## Plasmodium falciparum PF3D7_1307100 – U3 small nucleolar RNA-associated protein 6, putative

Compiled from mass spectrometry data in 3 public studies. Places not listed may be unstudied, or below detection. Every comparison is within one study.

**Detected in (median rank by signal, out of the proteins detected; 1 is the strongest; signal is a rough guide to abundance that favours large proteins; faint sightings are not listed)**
  gametocytes	rank 1600 of 4300 (1 study)
  asexual blood stage (Plasmodium falciparum with Homo sapiens)	rank 2300 of 5900 (1 study)
  cultured cells	rank 2000 of 3800 (2 studies, 1600 to 2400)